**Pseudomonas putida 3-hydroxyisobutyrate dehydrogenase (mmsB) [Q88E02]**

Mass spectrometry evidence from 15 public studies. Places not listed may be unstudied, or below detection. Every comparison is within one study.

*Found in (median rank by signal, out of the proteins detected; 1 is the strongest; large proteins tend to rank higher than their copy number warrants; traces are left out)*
* cultured cells; no. 420 of 2000 (13 studies, middle half 280 to 530)

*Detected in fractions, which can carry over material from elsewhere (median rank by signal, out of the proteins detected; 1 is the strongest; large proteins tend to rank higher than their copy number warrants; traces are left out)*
* cultured cells, membranes; no. 490 of 2400 (1 study)

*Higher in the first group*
* Pseudomonas putida KT2440 strain HGL0496 cultured in M9 glucose medium; isoprenol vs no isoprenol: 1.6x (n=3)
* Pseudomonas putida KT2440 strain HGL0500 cultured in M9 glucose medium; isoprenol vs no isoprenol: 1.7x (n=3)
* Pseudomonas putida KT2440 strain HGL0638 cultured in M9 glucose medium; isoprenol vs no isoprenol: 1.7x (n=3)
* Pseudomonas putida KT2440 strain HGL0640 cultured in M9 glucose medium; isoprenol vs no isoprenol: 3.2x (n=3)
* cells of engineered Pseudomonas putida KT2440 strains; evolved strain LSM1 vs parental strain JE3692, both in high sugar mixture medium: 2.7x (n=4)
* Pseudomonas putida KT2440 wild-type cells carrying plasmid pTE518; 0.5 g/L isoprenol vs glucose: 1.9x (n=2)
* Pseudomonas putida KT2440 wild-type cells carrying plasmid pTE518; 1 g/L isoprenol vs glucose: 2x (n=2)
* Pseudomonas putida KT2440 wild-type cells carrying plasmid pTE518; 2 g/L isoprenol vs glucose: 2.2x (n=2)
* Pseudomonas putida KT2440 engineered strain 2595; 24 h vs 8 h in deepwell plates: 3.6x (n=3); this study has 3 more such comparisons
* rhamnolipid-producing Pseudomonas putida JAG1 (KT2440 derivative) cells grown in M9 mineral medium; acetate vs glucose as sole carbon source: 1.5x (n=5)

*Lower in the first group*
* Pseudomonas putida KT2440 isoprenol-producing CRISPRi strains; CRISPRi of PP_0812, PP_0815 vs control strain: 3.2x (n=3)
* Pseudomonas putida KT2440 CRISPRi strains engineered for isoprenol production; CRISPRi PP_0368+PP_0437 vs control strain: 2.7x (n=3)
* Pseudomonas putida KT2440 CRISPRi strains engineered for isoprenol production; CRISPRi PP_0368+PP_0751+PP_4189 vs control strain: 3.6x (n=3)
* Pseudomonas putida KT2440 CRISPRi strains engineered for isoprenol production; CRISPRi PP_0368+PP_0812+PP_0815+PP_2136 vs control strain: 3x (n=3)
* Pseudomonas putida KT2440 CRISPRi strains engineered for isoprenol production; CRISPRi PP_0368+PP_0812+PP_4189 vs control strain: 2.3x (n=3); this study has 8 more such comparisons
* Pseudomonas putida KT2440 engineered strains for isoprenol production; CRISPRi array targeting PP_0368, PP_0528, PP_0751, PP_0815 vs control strain: 1.6x (n=3)
* Pseudomonas putida KT2440 cells; 0.5 uM PQQ vs DMSO, start-phase culture: 3.4x (n=4)
* Pseudomonas putida KT2440 cells; 50 uM PQQ vs DMSO, start-phase culture: 3.4x (n=4)
* genome-reduced Pseudomonas putida KT2440 SEM1.4 cells grown on acetate minimal medium; acetate-evolved clone vs parental strain, both grown in 100 mM acetate: 2x (n=4)